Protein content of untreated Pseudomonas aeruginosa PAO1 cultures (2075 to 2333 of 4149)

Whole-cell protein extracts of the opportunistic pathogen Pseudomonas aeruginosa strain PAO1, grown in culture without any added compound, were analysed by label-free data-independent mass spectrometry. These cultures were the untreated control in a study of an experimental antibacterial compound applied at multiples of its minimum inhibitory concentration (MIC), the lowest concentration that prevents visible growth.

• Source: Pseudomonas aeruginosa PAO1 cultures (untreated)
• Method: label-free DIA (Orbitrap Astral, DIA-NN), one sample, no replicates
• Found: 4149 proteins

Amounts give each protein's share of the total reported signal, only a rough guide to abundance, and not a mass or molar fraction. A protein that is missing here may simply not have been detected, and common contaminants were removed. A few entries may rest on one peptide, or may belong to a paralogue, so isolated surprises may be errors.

| Rank | Gene name | Accession | Protein | Share (ppm) |
| --- | --- | --- | --- | --- |
| 2075 | PA4012 | Q9HX15 | Lon N-terminal domain-containing protein | 65 |
| 2076 | kdpC | P57686 | Potassium-transporting ATPase KdpC subunit | 65 |
| 2077 | PA4788 | Q9HV20 | MaoC-like domain-containing protein | 65 |
| 2078 | PA0419 | Q9I694 | Ribosomal RNA small subunit methyltransferase E | 65 |
| 2079 | plsB | Q9HXW7 | Glycerol-3-phosphate acyltransferase | 65 |
| 2080 | rluC | Q9HZM9 | Ribosomal large subunit pseudouridine synthase C | 65 |
| 2081 | ureA | Q9HUU8 | Urease subunit gamma | 65 |
| 2082 | PA5251 | Q9HTU3 | Small-conductance mechanosensitive channel | 65 |
| 2083 | PA1930 | Q9I2H4 | Probable chemotaxis transducer | 65 |
| 2084 | PA3211 | Q9HZ29 | Probable permease of ABC transporter | 65 |
| 2085 | PA0065 | Q9I767 | 5'-nucleotidase | 65 |
| 2086 | PA2613 | Q9I0M5 | Replication-associated recombination protein A | 65 |
| 2087 | PA2988 | Q9HZL6 | Lipoprotein-releasing ABC transporter permease subunit | 65 |
| 2088 | PA2756 | Q9I087 | Uncharacterized protein | 65 |
| 2089 | PA5099 | Q9HU84 | Probable transporter | 64 |
| 2090 | lpd3 | Q9HUY1 | Dihydrolipoyl dehydrogenase 3 | 64 |
| 2091 | fruR | Q9HY54 | Fructose transport system repressor FruR | 64 |
| 2092 | PA0657 | Q9I5R4 | Uncharacterized AAA domain-containing protein ycf46 | 64 |
| 2093 | epd | Q9I5Y5 | Erythrose-4-phosphate dehydrogenase | 64 |
| 2094 | trmA | Q9HV78 | tRNA/tmRNA (uracil-C(5))-methyltransferase | 64 |
| 2095 | rnt | Q9HY82 | Ribonuclease T | 64 |
| 2096 | PA0988 | Q9I4Y1 | Uncharacterized protein | 64 |
| 2097 | rimO | Q9I541 | Ribosomal protein uS12 methylthiotransferase RimO | 64 |
| 2098 | lhpI | Q9I485 | Cis-3-hydroxy-L-proline dehydratase | 64 |
| 2099 | PA3670 | Q9HXX0 | Uncharacterized protein | 64 |
| 2100 | PA5116 | Q9HU68 | Probable transcriptional regulator | 64 |
| 2101 | PA5474 | Q9HT96 | Probable metalloprotease | 64 |
| 2102 | PA0664 | Q9I5Q7 | Polymer-forming cytoskeletal protein | 64 |
| 2103 | PA1065 | Q9I4Q9 | DUF488 domain-containing protein | 64 |
| 2104 | PA4998 | Q9HUG7 | Toluene tolerance protein | 64 |
| 2105 | PA2793 | Q9I050 | Lipoprotein | 64 |
| 2106 | PA1203 | Q9I4D5 | Peroxiredoxin | 64 |
| 2107 | PA5231 | Q9HTV9 | Probable ATP-binding/permease fusion ABC transporter | 63 |
| 2108 | PA4487 | Q9HVT4 | DUF2135 domain-containing protein | 63 |
| 2109 | orf1 | O87126 | Chemotaxis protein PomA | 63 |
| 2110 | PA2871 | Q9HZX5 | Acyl-CoA thioesterase II | 63 |
| 2111 | PA2633 | Q9I0K5 | Uncharacterized protein | 63 |
| 2112 | aroQ | Q9HU05 | Monofunctional chorismate mutase | 63 |
| 2113 | nrdB | Q9I4I2 | Ribonucleoside-diphosphate reductase subunit beta | 63 |
| 2114 | PA1648 | Q9I377 | Probable oxidoreductase | 63 |
| 2115 | PA4075 | Q9HWV3 | Class I SAM-dependent methyltransferase | 63 |
| 2116 | PA5233 | Q9HTV7 | Flagellar protein FliL | 63 |
| 2117 | PA3354 | Q9HYP2 | DUF2064 domain-containing protein | 63 |
| 2118 | PA4631 | Q9HVG0 | NAD-dependent epimerase/dehydratase domain-containing protein | 63 |
| 2119 | corA | Q9HTT2 | Magnesium transport protein CorA | 63 |
| 2120 | PA1283 | Q9I461 | Probable transcriptional regulator | 63 |
| 2121 | ORF50 | A0A0A1IUZ9 | Virion structural protein | 63 |
| 2122 | PA1377 | Q9I3W7 | N-acetyltransferase domain-containing protein | 62 |
| 2123 | PA3413 | Q9HYJ2 | YebG family protein | 62 |
| 2124 | ligD | Q9I1X7 | Multifunctional non-homologous end joining protein LigD | 62 |
| 2125 | betI | Q9HTJ0 | HTH-type transcriptional regulator BetI | 62 |
| 2126 | PA0384 | Q9I6B1 | Uncharacterized protein | 62 |
| 2127 | PA2199 | Q9I1R8 | Probable dehydrogenase | 62 |
| 2128 | aac(6')-IId | A0A0F7KYN2 | Aminoglycoside N(6')-acetyltransferase type 1 | 62 |
| 2129 | PA0850 | Q9I591 | MAPEG family protein | 62 |
| 2130 | queF | Q9I037 | NADPH-dependent 7-cyano-7-deazaguanine reductase | 62 |
| 2131 | PA5055 | G3XD27 | Gamma-butyrobetaine hydroxylase-like N-terminal domain-containing protein | 62 |
| 2132 | PA4841 | Q9HUW9 | Uncharacterized Nudix hydrolase PA4841 | 62 |
| 2133 | panE | Q9HW09 | 2-dehydropantoate 2-reductase | 62 |
| 2134 | PA1829 | Q9I2R6 | Aminoglycoside phosphotransferase domain-containing protein | 62 |
| 2135 | PA3794 | Q9HXK3 | Uncharacterized protein | 62 |
| 2136 | soxD | Q9HTE7 | Sarcosine oxidase delta subunit | 62 |
| 2137 | soxR | Q51506 | Redox-sensitive transcriptional activator SoxR | 62 |
| 2138 | PA1808 | Q9I2T6 | Probable permease of ABC transporter | 62 |
| 2139 | PA3677 | Q9HXW3 | Probable Resistance-Nodulation-Cell Division (RND) efflux membrane fusion protein | 61 |
| 2140 | opdP | Q9HVS0 | Glycine-glutamate dipeptide porin OpdP | 61 |
| 2141 | xseA | Q9HXL8 | Exodeoxyribonuclease 7 large subunit | 61 |
| 2142 | trpF | Q59649 | N-(5'-phosphoribosyl)anthranilate isomerase | 61 |
| 2143 | PA2875 | Q9HZX1 | AAA family ATPase | 61 |
| 2144 | queC | Q9I4Z2 | 7-cyano-7-deazaguanine synthase | 61 |
| 2145 | PA2530 | Q9I0V3 | Metalloprotease TldD/E C-terminal domain-containing protein | 61 |
| 2146 | PA0980 | Q51572 | Putative transposase subunit | 61 |
| 2147 | mltF | Q9HXN1 | Membrane-bound lytic murein transglycosylase F | 61 |
| 2148 | PA1353 | Q9I3Z1 | Glyoxalase/fosfomycin resistance/dioxygenase domain-containing protein | 61 |
| 2149 | PA3675 | Q9HXW5 | DUF4197 domain-containing protein | 61 |
| 2150 | PA0345 | Q9I6E8 | DUF2868 domain-containing protein | 61 |
| 2151 | PA2954 | Q9HZP4 | DUF1285 domain-containing protein | 61 |
| 2152 | PA0030 | Q9I7A0 | ABC-type glycine betaine transport system substrate-binding domain-containing protein | 61 |
| 2153 | PA1994 | Q9I2B5 | Glycolipid-binding domain-containing protein | 61 |
| 2154 | PA4029 | Q9HWZ8 | VTT domain-containing protein | 61 |
| 2155 | nhaP2 | Q9HUE8 | K(+)/H(+) antiporter NhaP2 | 61 |
| 2156 | PA2160 | Q9I1V5 | Probable glycosyl hydrolase | 61 |
| 2157 | PA1888 | Q9I2K9 | Alpha/beta hydrolase | 61 |
| 2158 | PA1195 | Q9I4E3 | N(G),N(G)-dimethylarginine dimethylaminohydrolase | 61 |
| 2159 | PA0361 | Q9I6D3 | Glutathione hydrolase proenzyme | 61 |
| 2160 | PA1401 | Q9I3U3 | Ester cyclase | 60 |
| 2161 | PA3709 | Q9HXT2 | Probable major facilitator superfamily (MFS) transporter | 60 |
| 2162 | cpg2 | Q9I056 | Carboxypeptidase G2 | 60 |
| 2163 | exsD | Q9I321 | Transcriptional antiactivator ExsD | 60 |
| 2164 | katB | Q59635 | Catalase | 60 |
| 2165 | PA0458 | Q9I660 | Probable major facilitator superfamily (MFS) transporter | 60 |
| 2166 | PA0732 | Q9I5J7 | L,D-TPase catalytic domain-containing protein | 60 |
| 2167 | plsY | Q9I5V6 | Glycerol-3-phosphate acyltransferase | 60 |
| 2168 | rcpA | Q9HW96 | RcpA | 60 |
| 2169 | kup | Q9I540 | Probable potassium transport system protein Kup | 60 |
| 2170 | PA3944 | Q9HX72 | Acetyltransferase PA3944 | 60 |
| 2171 | PA3328 | Q9HYR7 | Probable FAD-dependent monooxygenase | 60 |
| 2172 | pdxA | Q9I5U4 | 4-hydroxythreonine-4-phosphate dehydrogenase | 60 |
| 2173 | PA2229 | Q9I1P0 | MOSC domain-containing protein | 60 |
| 2174 | PA0429 | Q9I688 | Nucleotide-diphospho-sugar transferase | 60 |
| 2175 | cmaX | Q9ZIH2 | Divalent cation transporter CmaX | 60 |
| 2176 | PA5484 | Q9HT87 | histidine kinase | 60 |
| 2177 | PA0862 | Q9I579 | TenA family transcriptional regulator | 59 |
| 2178 | PA0550 | Q9I5Y6 | Xylose isomerase-like TIM barrel domain-containing protein | 59 |
| 2179 | cobT | Q9I465 | Nicotinate-nucleotide--dimethylbenzimidazole phosphoribosyltransferase | 59 |
| 2180 | slyX | Q9I4Z9 | Protein SlyX homolog | 59 |
| 2181 | PA4853 | Q9HUW0 | Putative Fis-like DNA-binding protein | 59 |
| 2182 | PA0063 | Q9I769 | Aminopeptidase | 59 |
| 2183 | tssA1 | Q9I750 | Type VI secretion system component TssA1 | 59 |
| 2184 | opdC | Q9I6X0 | Histidine porin OpdC | 59 |
| 2185 | PA3672 | Q9HXW8 | Probable ATP-binding component of ABC transporter | 59 |
| 2186 | kguE | G3XCM0 | AP endonuclease | 59 |
| 2187 | PA4543 | P33663 | Purine nucleoside phosphorylase PA4543 | 59 |
| 2188 | PA4697 | Q9HV99 | DUF4124 domain-containing protein | 59 |
| 2189 | PA2781 | Q9I062 | Uncharacterized protein | 59 |
| 2190 | PA2263 | Q9I1L0 | Probable 2-hydroxyacid dehydrogenase | 59 |
| 2191 | PA4390 | Q9HW14 | Peptide chain release factor RF-3 | 59 |
| 2192 | eutB | Q9HX03 | Ethanolamine ammonia-lyase large subunit | 59 |
| 2193 | PA0536 | Q9I600 | TPM domain-containing protein | 59 |
| 2194 | ybeY | Q9HX37 | Endoribonuclease YbeY | 59 |
| 2195 | tli3 | Q9I6M8 | Type VI lipase immunity protein Tli3 | 59 |
| 2196 | PA1188 | Q9I4F0 | CoA transferase | 59 |
| 2197 | xseB | Q9HWY5 | Exodeoxyribonuclease 7 small subunit | 59 |
| 2198 | PA2959 | Q9HZN9 | Uncharacterized protein | 59 |
| 2199 | PA2559 | Q9I0S5 | DUF4946 domain-containing protein | 59 |
| 2200 | ureC | Q9HUU5 | Urease subunit alpha | 58 |
| 2201 | aprD | Q03024 | Alkaline protease secretion ATP-binding protein AprD | 58 |
| 2202 | PA5062 | Q9HUC1 | Polyhydroxyalkanoic acid system protein | 58 |
| 2203 | PA4185 | Q9HWJ6 | Probable transcriptional regulator | 58 |
| 2204 | PA1516 | Q9I3J7 | 2-oxo-4-hydroxy-4-carboxy-5-ureidoimidazoline decarboxylase | 58 |
| 2205 | PA5395 | Q9HTG9 | Nuclear transport factor 2 family protein | 58 |
| 2206 | PA2877 | Q9HZX0 | Probable transcriptional regulator | 58 |
| 2207 | PA0493 | Q9I625 | Biotin carboxyl carrier protein of acetyl-CoA carboxylase | 58 |
| 2208 | sdhE | Q9I5G9 | FAD assembly factor SdhE | 58 |
| 2209 | PA2711 | Q9I0D1 | Probable periplasmic spermidine/putrescine-binding protein | 58 |
| 2210 | PA2665 | Q9I0H3 | Probable transcriptional regulator | 58 |
| 2211 | kynB | Q9I234 | Kynurenine formamidase | 58 |
| 2212 | wspR | Q9HXT9 | diguanylate cyclase | 58 |
| 2213 | pilC | P22609 | Type IV pilus assembly protein PilC | 58 |
| 2214 | PA3277 | Q9HYW4 | Probable short-chain dehydrogenase | 58 |
| 2215 | PA3776 | Q9HXL9 | Probable transcriptional regulator | 58 |
| 2216 | phzA1 | Q9HWH1 | Phenazine biosynthesis protein PhzA1 | 58 |
| 2217 | PA3730 | Q9HXR2 | DUF1449 family protein | 58 |
| 2218 | PA0920 | Q9I537 | Phosphatidylglycerol lysyltransferase | 58 |
| 2219 | folE1 | Q9HYG8 | GTP cyclohydrolase 1 1 | 57 |
| 2220 | PA0115 | Q9I717 | Protein ElaA | 57 |
| 2221 | PA5520 | Q9HT53 | Tetratricopeptide repeat protein | 57 |
| 2222 | PA4115 | Q9HWR5 | Pyrimidine/purine nucleotide 5'-monophosphate nucleosidase | 57 |
| 2223 | PA1943 | Q9I2G1 | N-acetyltransferase domain-containing protein | 57 |
| 2224 | PA1736 | Q9I301 | Probable acyl-CoA thiolase | 57 |
| 2225 | PA0460 | Q9I658 | DUF2780 domain-containing protein | 57 |
| 2226 | clpS | Q9I0L7 | ATP-dependent Clp protease adapter protein ClpS | 57 |
| 2227 | PA0789 | Q9I5E9 | Probable amino acid permease | 57 |
| 2228 | pntB | Q9I6T9 | NAD(P) transhydrogenase subunit beta | 57 |
| 2229 | PA2942 | Q9HZQ5 | Probable magnesium chelatase | 57 |
| 2230 | uvrC | Q9I0Q1 | UvrABC system protein C | 57 |
| 2231 | pbpA | G3XCV7 | Peptidoglycan D,D-transpeptidase MrdA | 57 |
| 2232 | PA5286 | Q9HTR8 | YjbQ family protein | 57 |
| 2233 | mnmC | Q9HYF0 | tRNA 5-methylaminomethyl-2-thiouridine biosynthesis bifunctional protein MnmC | 57 |
| 2234 | PA3934 | Q9HX82 | Oligopeptide transporter, OPT family | 57 |
| 2235 | PA0919 | Q9I538 | Bacterial virulence domain-containing protein | 57 |
| 2236 | PA2857 | Q9HZY7 | Probable ATP-binding component of ABC transporter | 57 |
| 2237 | PA2005 | Q9I2A4 | Probable transcriptional regulator | 57 |
| 2238 | fimL | Q9I2S3 | Scaffold protein FimL | 57 |
| 2239 | lpxK | Q9HZM3 | Tetraacyldisaccharide 4'-kinase | 57 |
| 2240 | PA4914 | Q9HUP9 | HTH-type transcriptional regulator TrpI | 57 |
| 2241 | PA5195 | Q9HTZ4 | Heat shock protein 15 | 57 |
| 2242 | PA3717 | Q9HXS4 | Peptidyl-prolyl cis-trans isomerase | 57 |
| 2243 | dsbD1 | Q9HUW5 | Thiol:disulfide interchange protein DsbD 1 | 57 |
| 2244 | PA5113 | Q9HU71 | DUF3999 domain-containing protein | 57 |
| 2245 | tonB3 | Q9I698 | TonB3 | 57 |
| 2246 | PA1874 | Q9I2M3 | BapA prefix-like domain-containing protein | 57 |
| 2247 | PA1809 | Q9I2T5 | Inner membrane ABC transporter permease protein YejB | 57 |
| 2248 | PA3958 | Q9HX58 | Endonuclease/exonuclease/phosphatase domain-containing protein | 56 |
| 2249 | PA4112 | Q9HWR8 | Sensory/regulatory protein RpfC | 56 |
| 2250 | metR | Q9HY39 | HTH-type transcriptional regulator MetR | 56 |
| 2251 | PA0015 | Q9I7B1 | TPR repeat-containing protein PA0015 | 56 |
| 2252 | PA0808 | Q9I5D0 | Activator of Hsp90 ATPase homologue 1/2-like C-terminal domain-containing protein | 56 |
| 2253 | PA5247 | Q9HTU7 | UPF0178 protein PA5247 | 56 |
| 2254 | PA0602 | Q9I5T6 | Probable binding protein component of ABC transporter | 56 |
| 2255 | retS | Q9HUV7 | histidine kinase | 56 |
| 2256 | PA3015 | Q9HZJ1 | F0F1-type ATP synthase subunit beta | 56 |
| 2257 | pslH | Q9I1N1 | PslH | 56 |
| 2258 | PA3768 | Q9HXM7 | Probable metallo-oxidoreductase | 56 |
| 2259 | PA3796 | Q9HXK1 | DUF937 domain-containing protein | 56 |
| 2260 | rsmJ | Q9HXW0 | Ribosomal RNA small subunit methyltransferase J | 56 |
| 2261 | dnaG | Q9I5W0 | DNA primase | 56 |
| 2262 | PA5155 | Q9HU29 | Arginine ABC transporter permease protein ArtM | 56 |
| 2263 | PA1887 | Q9I2L0 | Secreted protein | 56 |
| 2264 | PA1103 | Q9I4N2 | Flagellar assembly protein FliH | 55 |
| 2265 | PA1571 | Q9I3E6 | Multifunctional fatty acid oxidation complex subunit alpha | 55 |
| 2266 | PA2066 | Q9I249 | DUF218 domain-containing protein | 55 |
| 2267 | tsaC | Q9I7A5 | Threonylcarbamoyl-AMP synthase | 55 |
| 2268 | PA3623 | P45682 | Lipoprotein NlpD/LppB homolog | 55 |
| 2269 | kptA | Q9I778 | Probable RNA 2'-phosphotransferase | 55 |
| 2270 | PA4714 | Q9HV84 | DUF411 domain-containing protein | 55 |
| 2271 | PA3978 | G3XD26 | Sel1 repeat family protein | 55 |
| 2272 | aat | Q9I0M1 | Leucyl/phenylalanyl-tRNA--protein transferase | 55 |
| 2273 | PA1547 | Q9I3H0 | Urease accessory protein UreH-like transmembrane domain-containing protein | 55 |
| 2274 | aadA1 | A0A0F7L2S6 | Aminoglycoside (3'') (9) adenylyltransferase | 55 |
| 2275 | algH | Q9RQ16 | UPF0301 protein AlgH | 55 |
| 2276 | ccmC | Q9I3N5 | Heme exporter protein C | 55 |
| 2277 | csaA | Q9HZ19 | CsaA protein | 55 |
| 2278 | mdcD | Q9I6S7 | Malonate decarboxylase beta subunit | 55 |
| 2279 | mdcE | Q9I6S6 | Malonate decarboxylase gamma subunit | 55 |
| 2280 | PA3941 | Q9HX75 | HAD family hydrolase | 55 |
| 2281 | PA0496 | Q9I622 | Carboxyltransferase domain-containing protein | 55 |
| 2282 | PA0042 | Q9I790 | Lipoprotein | 55 |
| 2283 | fadH1 | Q9HZB6 | 2,4-dienoyl-CoA reductase FadH1 | 55 |
| 2284 | PA2894 | Q9HZV3 | Translation initiation factor 2 | 55 |
| 2285 | PA2534 | Q9I0V0 | Probable transcriptional regulator | 55 |
| 2286 | PA3668 | Q9HXX2 | Fe-S metabolism associated domain-containing protein | 54 |
| 2287 | fdhE | Q9HV00 | Protein FdhE homolog | 54 |
| 2288 | PA5008 | G3XD48 | Heptose kinase | 54 |
| 2289 | PA0339 | Q9I6F4 | NRDE family protein | 54 |
| 2290 | tesB | Q9HX74 | Acyl-CoA thioesterase 2 | 54 |
| 2291 | ampDh2 | Q9HT86 | N-acetylmuramoyl-L-alanine amidase | 54 |
| 2292 | PA1066 | Q9I4Q8 | Probable short-chain dehydrogenase | 54 |
| 2293 | tse4 | Q9I069 | Toxin protein Tse4 | 54 |
| 2294 | dsbG | Q9I106 | Thiol:disulfide interchange protein DsbG | 54 |
| 2295 | PA5006 | Q9HUF9 | Serine/threonine protein kinase | 54 |
| 2296 | cdsA | Q59640 | Phosphatidate cytidylyltransferase | 54 |
| 2297 | PA5075 | Q9HUA8 | Putative glutamine transport system permease protein GlnP | 54 |
| 2298 | PA4032 | Q9HWZ5 | Probable two-component response regulator | 54 |
| 2299 | holA | Q9HX31 | DNA polymerase III subunit delta | 54 |
| 2300 | cca | Q9I5V3 | Multifunctional CCA protein | 54 |
| 2301 | PA3128 | Q9HZ96 | Probable short-chain dehydrogenase | 54 |
| 2302 | PA0575 | Q9I5W1 | cyclic-guanylate-specific phosphodiesterase | 54 |
| 2303 | hcnC | G3XD12 | Hydrogen cyanide synthase subunit HcnC | 54 |
| 2304 | nhaP | G3XD29 | Na(+)/H(+) antiporter NhaP | 53 |
| 2305 | aroK | P34003 | Shikimate kinase | 53 |
| 2306 | PA3289 | Q9HYV4 | 3-isopropylmalate dehydratase | 53 |
| 2307 | mreC | Q9HVU1 | Cell shape-determining protein MreC | 53 |
| 2308 | PA3106 | Q51576 | Uncharacterized oxidoreductase PA3106 | 53 |
| 2309 | PA1594 | Q9I3C7 | Thioesterase domain-containing protein | 53 |
| 2310 | gmhB | Q9I7C0 | D-glycero-beta-D-manno-heptose-1,7-bisphosphate 7-phosphatase | 53 |
| 2311 | PA1964 | Q9I2E0 | Probable ATP-binding protein YbiT | 53 |
| 2312 | chpB | G3XD63 | protein-glutamate methylesterase | 53 |
| 2313 | PA1044 | Q9I4T0 | Copper resistance protein D domain-containing protein | 53 |
| 2314 | PA5464 | Q9HTA6 | Uncharacterized protein | 53 |
| 2315 | tadA | Q9HXM8 | tRNA-specific adenosine deaminase | 53 |
| 2316 | PA3238 | Q9HZ02 | Uncharacterized protein | 53 |
| 2317 | PA5473 | Q9HT97 | PhoU domain-containing protein | 53 |
| 2318 | glgB | Q9I1W2 | 1,4-alpha-glucan branching enzyme GlgB | 53 |
| 2319 | PA4711 | Q9HV87 | Rieske domain-containing protein | 53 |
| 2320 | ptsH | Q9HVV2 | Phosphocarrier protein HPr | 53 |
| 2321 | cobL | Q9HZU0 | Precorrin-6Y C(5,15)-methyltransferase [decarboxylating] | 53 |
| 2322 | blc | Q9HU76 | Outer membrane lipoprotein Blc | 53 |
| 2323 | glcD | Q9HTK3 | Glycolate oxidase subunit GlcD | 53 |
| 2324 | PA4508 | Q9HVR3 | Probable transcriptional regulator | 53 |
| 2325 | PA0991 | Q9I4X8 | HPt domain-containing protein | 53 |
| 2326 | miaB | Q51470 | tRNA-2-methylthio-N(6)-dimethylallyladenosine synthase | 53 |
| 2327 | waaA | Q9HUH7 | 3-deoxy-D-manno-octulosonic acid transferase | 53 |
| 2328 | hemD | P48246 | Uroporphyrinogen-III synthase | 53 |
| 2329 | rsgA | Q9HUL3 | Small ribosomal subunit biogenesis GTPase RsgA | 53 |
| 2330 | sodA | P53652 | Superoxide dismutase [Mn] | 53 |
| 2331 | nth | Q9HYB4 | Endonuclease III | 53 |
| 2332 | PA0040 | Q9I792 | POTRA domain-containing protein | 53 |
| 2333 | ppkA | O68882 | cAMP-dependent protein kinase | 53 |